# Protein content of the infralimbic cortex in adult female rats after single prolonged stress (1 to 318 of 1590)

Infralimbic cortex, a medial prefrontal region needed to suppress learned fear, was taken from adult female rats. The rats had been exposed to single prolonged stress, a sequential restraint, forced swim and ether exposure used to model post-traumatic stress, and then went through auditory fear conditioning and extinction training. Animals that retained extinction well (resilient) and poorly (susceptible) are pooled here, and their proteins were measured with tandem mass tag labelling.

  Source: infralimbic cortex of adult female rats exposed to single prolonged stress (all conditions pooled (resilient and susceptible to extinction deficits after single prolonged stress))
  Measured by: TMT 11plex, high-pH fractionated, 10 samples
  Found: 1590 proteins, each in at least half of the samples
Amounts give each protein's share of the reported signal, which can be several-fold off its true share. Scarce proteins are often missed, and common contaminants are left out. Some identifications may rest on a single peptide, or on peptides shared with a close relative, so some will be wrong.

1. Sptan1 (Spectrin alpha chain, non-erythrocytic 1) — 1.8%
2. Tubb2a (Tubulin beta-2A chain) — 1.7%
3. Actb (Actin, cytoplasmic 1) — 1.7%
4. Tuba1c (Tubulin alpha-1C chain) — 1.5%
5. Cltc (Clathrin heavy chain 1) — 1.2%
6. Gapdh (Glyceraldehyde-3-phosphate dehydrogenase) — 1%
7. Atp5f1a (ATP synthase F(1) complex subunit alpha, mitochondrial) — 0.99%
8. Hspa8 (Heat shock cognate 71 kDa protein) — 0.88%
9. Dnm1 (Dynamin-1) — 0.87%
10. Atp5f1b (ATP synthase F(1) complex catalytic subunit beta, mitochondrial) — 0.85%
11. Pkm (Pyruvate kinase PKM) — 0.84%
12. Dpysl2 (Dihydropyrimidinase-related protein 2) — 0.83%
13. Mdh2 (Malate dehydrogenase, mitochondrial) — 0.81%
14. Ckb (Creatine kinase B-type) — 0.81%
15. Aldoa (Fructose-bisphosphate aldolase A) — 0.78%
16. Hsp90aa1 (Heat shock protein HSP 90-alpha) — 0.71%
17. Stxbp1 (Syntaxin-binding protein 1) — 0.7%
18. Atp1a3 (Sodium/potassium-transporting ATPase subunit alpha-3) — 0.67%
19. Aco2 (Aconitate hydratase, mitochondrial) — 0.64%
20. Nsf (Vesicle-fusing ATPase) — 0.63%
21. Eno1 (Alpha-enolase) — 0.61%
22. Ywhaz (14-3-3 protein zeta/delta) — 0.6%
23. Gpi (Glucose-6-phosphate isomerase) — 0.59%
24. Hk1 (Hexokinase-1) — 0.59%
25. Mdh1 (Malate dehydrogenase, cytoplasmic) — 0.56%
26. Sptbn2 (Spectrin beta chain, non-erythrocytic 2) — 0.55%
27. Ap2b1 (AP-2 complex subunit beta) — 0.54%
28. Hspd1 (60 kDa heat shock protein, mitochondrial) — 0.52%
29. Camk2a (Calcium/calmodulin-dependent protein kinase type II subunit alpha) — 0.52%
30. Got2 (Aspartate aminotransferase, mitochondrial) — 0.5%
31. Ap2a2 (AP-2 complex subunit alpha-2) — 0.48%
32. Pgk1 (Phosphoglycerate kinase 1) — 0.47%
33. Cnp (2',3'-cyclic-nucleotide 3'-phosphodiesterase) — 0.45%
34. Gnao1 (Guanine nucleotide-binding protein G(o) subunit alpha) — 0.44%
35. Ldha (L-lactate dehydrogenase A chain) — 0.44%
36. Glud1 (Glutamate dehydrogenase 1, mitochondrial) — 0.43%
37. Map2 (Microtubule-associated protein 2) — 0.43%
38. Dync1h1 (Cytoplasmic dynein 1 heavy chain 1) — 0.43%
39. Gdi1 (Rab GDP dissociation inhibitor alpha) — 0.41%
40. Actn1 (Alpha-actinin-1) — 0.4%
41. Cs (Citrate synthase, mitochondrial) — 0.4%
42. Tpi1 (Triosephosphate isomerase) — 0.39%
43. Eno2 (Gamma-enolase) — 0.39%
44. Atp6v1b2 (V-type proton ATPase subunit B, brain isoform) — 0.38%
45. Tubb3 (Tubulin beta-3 chain) — 0.38%
46. Hsp90ab1 (Heat shock protein HSP 90-beta) — 0.38%
47. Plp1 (Myelin proteolipid protein) — 0.37%
48. Gfap (Glial fibrillary acidic protein) — 0.36%
49. Syn1 (Synapsin-1) — 0.35%
50. Ppia (Peptidyl-prolyl cis-trans isomerase A) — 0.35%
51. Eef1a1 (Elongation factor 1-alpha 1) — 0.35%
52. Slc25a5 (ADP/ATP translocase 2) — 0.34%
53. Ywhae (14-3-3 protein epsilon) — 0.34%
54. Got1 (Aspartate aminotransferase, cytoplasmic) — 0.34%
55. Pgam1 (Phosphoglycerate mutase 1) — 0.33%
56. Pfkp (ATP-dependent 6-phosphofructokinase, platelet type) — 0.32%
57. Map1a (Microtubule-associated protein 1A) — 0.32%
58. Pacsin1 (Protein kinase C and casein kinase substrate in neurons protein 1) — 0.32%
59. Ndufs1 (NADH-ubiquinone oxidoreductase 75 kDa subunit, mitochondrial) — 0.32%
60. Atp6v1e1 (V-type proton ATPase subunit E 1) — 0.32%
61. Q00715 (Histone H2B type 1) — 0.31%
62. Gda (Guanine deaminase) — 0.31%
63. Ldhb (L-lactate dehydrogenase B chain) — 0.31%
64. Pygb (Glycogen phosphorylase, brain form) — 0.3%
65. Vcp (Transitional endoplasmic reticulum ATPase) — 0.3%
66. Cfl1 (Cofilin-1) — 0.29%
67. Ckmt1 (Creatine kinase U-type, mitochondrial) — 0.29%
68. Syt1 (Synaptotagmin-1) — 0.29%
69. Pdha1 (Pyruvate dehydrogenase E1 component subunit alpha, somatic form, mitochondrial) — 0.29%
70. Crmp1 (Dihydropyrimidinase-related protein 1) — 0.28%
71. Ywhag (14-3-3 protein gamma) — 0.28%
72. H4c2 (Histone H4) — 0.28%
73. Glul (Glutamine synthetase) — 0.28%
74. Vdac1 (Non-selective voltage-gated ion channel VDAC1) — 0.28%
75. Atp6v1c1 (V-type proton ATPase subunit C 1) — 0.27%
76. Uqcrc2 (Cytochrome b-c1 complex subunit 2, mitochondrial) — 0.27%
77. Ppp3ca (Protein phosphatase 3 catalytic subunit alpha) — 0.27%
78. Sh3gl2 (Endophilin-A1) — 0.26%
79. Idh3a (Isocitrate dehydrogenase [NAD] subunit alpha, mitochondrial) — 0.26%
80. Uba1 (Ubiquitin-like modifier-activating enzyme 1) — 0.26%
81. Hsp90b1 (Endoplasmin) — 0.26%
82. Atp1b1 (Sodium/potassium-transporting ATPase subunit beta-1) — 0.26%
83. Ina (Alpha-internexin) — 0.25%
84. Map1b (Microtubule-associated protein 1B) — 0.25%
85. Ap2m1 (AP-2 complex subunit mu) — 0.24%
86. Uchl1 (Ubiquitin carboxyl-terminal hydrolase isozyme L1) — 0.24%
87. Arf3 (ADP-ribosylation factor 3) — 0.24%
88. Nme1 (Nucleoside diphosphate kinase A) — 0.24%
89. Tubb4b (Tubulin beta-4B chain) — 0.24%
90. Eef2 (Elongation factor 2) — 0.24%
91. Tkt (Transketolase) — 0.24%
92. Rab1A (Ras-related protein Rab-1A) — 0.24%
93. Tubb5 (Tubulin beta-5 chain) — 0.23%
94. Syn2 (Synapsin-2) — 0.23%
95. Atp5f1c (ATP synthase F(1) complex subunit gamma, mitochondrial) — 0.22%
96. Ywhah (14-3-3 protein eta) — 0.22%
97. Gnb2 (Guanine nucleotide-binding protein G(I)/G(S)/G(T) subunit beta-2) — 0.22%
98. Mapt (Microtubule-associated protein tau) — 0.22%
99. Ncam1 (Neural cell adhesion molecule 1) — 0.22%
100. Tnr (Tenascin-R) — 0.22%
101. Stip1 (Stress-induced-phosphoprotein 1) — 0.22%
102. Tuba1a (Tubulin alpha-1A chain) — 0.22%
103. Dlat (Dihydrolipoyllysine-residue acetyltransferase component of pyruvate dehydrogenase complex, mitochondrial) — 0.21%
104. Rab3a (Ras-related protein Rab-3A) — 0.21%
105. Synj1 (Synaptojanin-1) — 0.21%
106. H1-4 (Histone H1.4) — 0.21%
107. Syp (Synaptophysin) — 0.21%
108. Cntn1 (Contactin-1) — 0.21%
109. Mapk1 (Mitogen-activated protein kinase 1) — 0.21%
110. Amph (Amphiphysin) — 0.21%
111. Pdia3 (Protein disulfide-isomerase A3) — 0.21%
112. Slc25a3 (Solute carrier family 25 member 3) — 0.21%
113. Pdhb (Pyruvate dehydrogenase E1 component subunit beta, mitochondrial) — 0.21%
114. Dpysl5 (Dihydropyrimidinase-related protein 5) — 0.21%
115. Uba52 (Ubiquitin-ribosomal protein eL40 fusion protein) — 0.21%
116. Dpysl3 (Dihydropyrimidinase-related protein 3) — 0.21%
117. Tuba4a (Tubulin alpha-4A chain) — 0.2%
118. Gls (Glutaminase kidney isoform, mitochondrial) — 0.2%
119. Myh10 (Myosin-10) — 0.2%
120. Hspa5 (Endoplasmic reticulum chaperone BiP) — 0.2%
121. Atp5po (ATP synthase peripheral stalk subunit OSCP, mitochondrial) — 0.2%
122. Cand1 (Cullin-associated NEDD8-dissociated protein 1) — 0.2%
123. Dld (Dihydrolipoyl dehydrogenase, mitochondrial) — 0.19%
124. Ncdn (Neurochondrin) — 0.19%
125. Nckap1 (Nck-associated protein 1) — 0.19%
126. Aldoc (Fructose-bisphosphate aldolase C) — 0.19%
127. Ywhaq (14-3-3 protein theta) — 0.19%
128. Pfkm (ATP-dependent 6-phosphofructokinase, muscle type) — 0.19%
129. Gpm6a (Neuronal membrane glycoprotein M6-a) — 0.19%
130. Snap91 (Clathrin coat assembly protein AP180) — 0.19%
131. Cox4i1 (Cytochrome c oxidase subunit 4 isoform 1, mitochondrial) — 0.18%
132. Anxa5 (Annexin A5) — 0.18%
133. Septin5 (Septin-5) — 0.18%
134. Map6 (Microtubule-associated protein 6) — 0.18%
135. Gstm7 (Glutathione S-transferase Mu 7) — 0.18%
136. Uqcrc1 (Cytochrome b-c1 complex subunit 1, mitochondrial) — 0.18%
137. Arhgdia (Rho GDP-dissociation inhibitor 1) — 0.18%
138. Crym (Ketimine reductase mu-crystallin) — 0.18%
139. Sdha (Succinate dehydrogenase [ubiquinone] flavoprotein subunit, mitochondrial) — 0.17%
140. Hspa4 (Heat shock 70 kDa protein 4) — 0.17%
141. Prkar2b (cAMP-dependent protein kinase type II-beta regulatory subunit) — 0.17%
142. Fh (Fumarate hydratase, mitochondrial) — 0.17%
143. Stx1b (Syntaxin-1B) — 0.17%
144. Actc1 (Actin, alpha cardiac muscle 1) — 0.17%
145. Mt-co2 (Cytochrome c oxidase subunit 2) — 0.17%
146. Atp2b1 (Plasma membrane calcium-transporting ATPase 1) — 0.17%
147. Fscn1 (Fascin) — 0.17%
148. Eif4a2 (Eukaryotic initiation factor 4A-II) — 0.17%
149. Atp6v0a1 (V-type proton ATPase 116 kDa subunit a 1) — 0.17%
150. Calr (Calreticulin) — 0.17%
151. Gdi2 (Rab GDP dissociation inhibitor beta) — 0.17%
152. Plec (Plectin) — 0.16%
153. Septin7 (Septin-7) — 0.16%
154. Mbp (Myelin basic protein) — 0.16%
155. Atp1a1 (Sodium/potassium-transporting ATPase subunit alpha-1) — 0.16%
156. Hnrnpk (Heterogeneous nuclear ribonucleoprotein K) — 0.16%
157. Dnm1l (Dynamin-1-like protein) — 0.16%
158. Hspa9 (Stress-70 protein, mitochondrial) — 0.16%
159. Tufm (Elongation factor Tu, mitochondrial) — 0.16%
160. Bcan (Brevican core protein) — 0.15%
161. Wdr1 (WD repeat-containing protein 1) — 0.15%
162. Phb2 (Prohibitin-2) — 0.15%
163. Immt (MICOS complex subunit Mic60) — 0.15%
164. Ndufs2 (NADH dehydrogenase [ubiquinone] iron-sulfur protein 2, mitochondrial) — 0.15%
165. Sod2 (Superoxide dismutase [Mn], mitochondrial) — 0.15%
166. Abat (4-aminobutyrate aminotransferase, mitochondrial) — 0.15%
167. Ncan (Neurocan core protein) — 0.15%
168. Atp2a2 (Sarcoplasmic/endoplasmic reticulum calcium ATPase 2) — 0.15%
169. Napb (Beta-soluble NSF attachment protein) — 0.15%
170. Atp1a2 (Sodium/potassium-transporting ATPase subunit alpha-2) — 0.15%
171. Epb41l1 (Band 4.1-like protein 1) — 0.15%
172. Cct3 (T-complex protein 1 subunit gamma) — 0.15%
173. Vdac3 (Non-selective voltage-gated ion channel VDAC3) — 0.15%
174. Ahcyl1 (S-adenosylhomocysteine hydrolase-like protein 1) — 0.14%
175. Map2k1 (Dual specificity mitogen-activated protein kinase kinase 1) — 0.14%
176. Baiap2 (BAR/IMD domain-containing adapter protein 2) — 0.14%
177. Prdx2 (Peroxiredoxin-2) — 0.14%
178. Rac1 (Ras-related C3 botulinum toxin substrate 1) — 0.14%
179. Eef1g (Elongation factor 1-gamma) — 0.14%
180. Hnrnpa2b1 (Heterogeneous nuclear ribonucleoproteins A2/B1) — 0.14%
181. Mapre3 (Microtubule-associated protein RP/EB family member 3) — 0.14%
182. Ogdh (2-oxoglutarate dehydrogenase complex component E1) — 0.14%
183. Capza2 (F-actin-capping protein subunit alpha-2) — 0.13%
184. Pafah1b1 (Platelet-activating factor acetylhydrolase IB subunit alpha) — 0.13%
185. Akr1a1 (Aldo-keto reductase family 1 member A1) — 0.13%
186. Vsnl1 (Visinin-like protein 1) — 0.13%
187. Phb1 (Prohibitin 1) — 0.13%
188. Rps3 (Small ribosomal subunit protein uS3) — 0.13%
189. Aldh5a1 (Succinate-semialdehyde dehydrogenase, mitochondrial) — 0.13%
190. Arpc1a (Actin-related protein 2/3 complex subunit 1A) — 0.13%
191. Cap1 (Adenylyl cyclase-associated protein 1) — 0.13%
192. Tcp1 (T-complex protein 1 subunit alpha) — 0.12%
193. Gnb1 (Guanine nucleotide-binding protein G(I)/G(S)/G(T) subunit beta-1) — 0.12%
194. Slc25a4 (ADP/ATP translocase 1) — 0.12%
195. Cct2 (T-complex protein 1 subunit beta) — 0.12%
196. Vdac2 (Non-selective voltage-gated ion channel VDAC2) — 0.12%
197. Nfasc (Neurofascin) — 0.12%
198. Idh3B (Isocitrate dehydrogenase [NAD] subunit beta, mitochondrial) — 0.12%
199. Ptprz1 (Receptor-type tyrosine-protein phosphatase zeta) — 0.12%
200. Prkcb (Protein kinase C beta type) — 0.12%
201. Park7 (Parkinson disease protein 7 homolog) — 0.12%
202. Hsph1 (Heat shock protein 105 kDa) — 0.12%
203. Tppp (Tubulin polymerization-promoting protein) — 0.12%
204. Uqcrfs1 (Cytochrome b-c1 complex subunit Rieske, mitochondrial) — 0.12%
205. Cct5 (T-complex protein 1 subunit epsilon) — 0.12%
206. Cct4 (T-complex protein 1 subunit delta) — 0.12%
207. Tmod2 (Tropomodulin-2) — 0.12%
208. Sdhb (Succinate dehydrogenase [ubiquinone] iron-sulfur subunit, mitochondrial) — 0.12%
209. Opa1 (Dynamin-like GTPase OPA1, mitochondrial) — 0.12%
210. Cadps (Calcium-dependent secretion activator 1) — 0.12%
211. Myo5a (Unconventional myosin-Va) — 0.12%
212. Actn4 (Alpha-actinin-4) — 0.12%
213. Septin11 (Septin-11) — 0.11%
214. Acot7 (Cytosolic acyl coenzyme A thioester hydrolase) — 0.11%
215. Rab2a (Ras-related protein Rab-2A) — 0.11%
216. Prdx1 (Peroxiredoxin-1) — 0.11%
217. Eef1a2 (Elongation factor 1-alpha 2) — 0.11%
218. Ndufa9 (NADH dehydrogenase [ubiquinone] 1 alpha subcomplex subunit 9, mitochondrial) — 0.11%
219. Prkacb (cAMP-dependent protein kinase catalytic subunit beta) — 0.11%
220. Camk2b (Calcium/calmodulin-dependent protein kinase type II subunit beta) — 0.11%
221. Cap2 (Adenylyl cyclase-associated protein 2) — 0.11%
222. P4hb (Protein disulfide-isomerase) — 0.11%
223. Coro1a (Coronin-1A) — 0.11%
224. Syngap1 (Ras/Rap GTPase-activating protein SynGAP) — 0.11%
225. Pde2a (cGMP-dependent 3',5'-cyclic phosphodiesterase) — 0.11%
226. Basp1 (Brain acid soluble protein 1) — 0.11%
227. Tagln3 (Transgelin-3) — 0.11%
228. Pc (Pyruvate carboxylase, mitochondrial) — 0.11%
229. Pitpna (Phosphatidylinositol transfer protein alpha isoform) — 0.11%
230. Slc1a2 (Excitatory amino acid transporter 2) — 0.11%
231. Bin1 (Myc box-dependent-interacting protein 1) — 0.11%
232. Alb (Albumin) — 0.1%
233. Prkcg (Protein kinase C gamma type) — 0.1%
234. Slc12a5 (Solute carrier family 12 member 5) — 0.1%
235. Acat1 (Acetyl-CoA acetyltransferase, mitochondrial) — 0.1%
236. Gstm1 (Glutathione S-transferase Mu 1) — 0.1%
237. Camkv (CaM kinase-like vesicle-associated protein) — 0.1%
238. Arpc2 (Actin-related protein 2/3 complex subunit 2) — 0.1%
239. Anxa6 (Annexin A6) — 0.1%
240. Wdr7 (WD repeat-containing protein 7) — 0.1%
241. Hadha (Trifunctional enzyme subunit alpha, mitochondrial) — 0.1%
242. Dlst (Dihydrolipoyllysine-residue succinyltransferase component of 2-oxoglutarate dehydrogenase complex, mitochondrial) — 0.1%
243. Sirt2 (NAD-dependent protein deacetylase sirtuin-2) — 0.1%
244. Q6LED0 (Histone H3.1) — 0.1%
245. Prdx6 (Peroxiredoxin-6) — 0.1%
246. Rab7a (Ras-related protein Rab-7a) — 0.099%
247. Pygm (Glycogen phosphorylase, muscle form) — 0.099%
248. Dpysl4 (Dihydropyrimidinase-related protein 4) — 0.098%
249. Ndrg2 (Protein NDRG2) — 0.098%
250. Lgi1 (Leucine-rich glioma-inactivated protein 1) — 0.097%
251. Srcin1 (SRC kinase signaling inhibitor 1) — 0.097%
252. Nrcam (Neuronal cell adhesion molecule) — 0.096%
253. Idh3g (Isocitrate dehydrogenase [NAD] subunit gamma 1, mitochondrial) — 0.096%
254. Atp5pd (ATP synthase peripheral stalk subunit d, mitochondrial) — 0.095%
255. Dlg4 (Disks large homolog 4) — 0.094%
256. Tomm70 (Mitochondrial import receptor subunit TOM70) — 0.094%
257. Suclg1 (Succinate--CoA ligase [ADP/GDP-forming] subunit alpha, mitochondrial) — 0.093%
258. Ncl (Nucleolin) — 0.093%
259. Acly (ATP-citrate synthase) — 0.093%
260. Fasn (Fatty acid synthase) — 0.092%
261. Snca (Alpha-synuclein) — 0.092%
262. Otub1 (Ubiquitin thioesterase OTUB1) — 0.092%
263. Rtn3 (Reticulon-3) — 0.092%
264. Slc25a11 (Mitochondrial 2-oxoglutarate/malate carrier protein) — 0.091%
265. Hnrnpu (Heterogeneous nuclear ribonucleoprotein U) — 0.091%
266. Pgm1 (Phosphoglucomutase-1) — 0.091%
267. Rab14 (Ras-related protein Rab-14) — 0.091%
268. Hapln1 (Hyaluronan and proteoglycan link protein 1) — 0.09%
269. Nptn (Neuroplastin) — 0.09%
270. Hspe1 (10 kDa heat shock protein, mitochondrial) — 0.089%
271. Nefl (Neurofilament light polypeptide) — 0.089%
272. Capzb (F-actin-capping protein subunit beta) — 0.089%
273. Ctnnb1 (Catenin beta-1) — 0.089%
274. Actr3 (Actin-related protein 3) — 0.089%
275. Slc1a3 (Excitatory amino acid transporter 1) — 0.089%
276. Matr3 (Matrin-3) — 0.088%
277. Ak1 (Adenylate kinase isoenzyme 1) — 0.088%
278. Actr2 (Actin-related protein 2) — 0.087%
279. Lrpprc (Leucine-rich PPR motif-containing protein, mitochondrial) — 0.086%
280. Stx1a (Syntaxin-1A) — 0.086%
281. Pebp1 (Phosphatidylethanolamine-binding protein 1) — 0.086%
282. Auh (Methylglutaconyl-CoA hydratase, mitochondrial) — 0.084%
283. Ppp1ca (Serine/threonine-protein phosphatase PP1-alpha catalytic subunit) — 0.084%
284. Kpnb1 (Importin subunit beta-1) — 0.084%
285. Septin9 (Septin-9) — 0.083%
286. Hnrnph2 (Heterogeneous nuclear ribonucleoprotein H2) — 0.083%
287. Idh1 (Isocitrate dehydrogenase [NADP] cytoplasmic) — 0.082%
288. Ppp2cb (Serine/threonine-protein phosphatase 2A catalytic subunit beta isoform) — 0.082%
289. Atp5pb (ATP synthase peripheral stalk subunit b, mitochondrial) — 0.082%
290. Thop1 (Thimet oligopeptidase) — 0.082%
291. Oxct1 (Succinyl-CoA:3-ketoacid coenzyme A transferase 1, mitochondrial) — 0.082%
292. Thy1 (Thy-1 membrane glycoprotein) — 0.081%
293. Ube2n (Ubiquitin-conjugating enzyme E2 N) — 0.081%
294. Idh2 (Isocitrate dehydrogenase [NADP], mitochondrial) — 0.081%
295. Actr1a (Alpha-centractin) — 0.081%
296. Add2 (Beta-adducin) — 0.081%
297. Maoa (Amine oxidase [flavin-containing] A) — 0.08%
298. Rab10 (Ras-related protein Rab-10) — 0.08%
299. Pfn1 (Profilin-1) — 0.079%
300. Napa (Alpha-soluble NSF attachment protein) — 0.079%
301. Anxa3 (Annexin A3) — 0.079%
302. Rufy3 (Protein RUFY3) — 0.079%
303. Pdxp (Chronophin) — 0.079%
304. Hnrnpd (Heterogeneous nuclear ribonucleoprotein D0) — 0.078%
305. Ppp1r7 (Protein phosphatase 1 regulatory subunit 7) — 0.078%
306. Fahd2a (Oxaloacetate tautomerase Fahd2a, mitochondrial) — 0.078%
307. Sh3glb2 (Endophilin-B2) — 0.077%
308. Add1 (Alpha-adducin) — 0.077%
309. Ca2 (Carbonic anhydrase 2) — 0.077%
310. Aars1 (Alanine--tRNA ligase, cytoplasmic) — 0.077%
311. Prdx5 (Peroxiredoxin-5, mitochondrial) — 0.077%
312. Vcl (Vinculin) — 0.077%
313. Ap1b1 (AP-1 complex subunit beta-1) — 0.077%
314. Gnaq (Guanine nucleotide-binding protein G(q) subunit alpha) — 0.077%
315. Aldh2 (Aldehyde dehydrogenase, mitochondrial) — 0.077%
316. Rap1b (Ras-related protein Rap-1b) — 0.076%
317. Etfb (Electron transfer flavoprotein subunit beta) — 0.076%
318. Dbn1 (Drebrin) — 0.076%

The most abundant proteins are cytoskeletal and synaptic proteins, including non-erythrocytic spectrin, tubulins, clathrin, dynamin-1 and syntaxin-binding protein 1, together with glycolytic enzymes and mitochondrial ATP synthase subunits. Glial markers such as myelin proteolipid protein, CNP and GFAP also appear among the more abundant proteins, reflecting the mixed neuron, oligodendrocyte and astrocyte makeup of cortical tissue.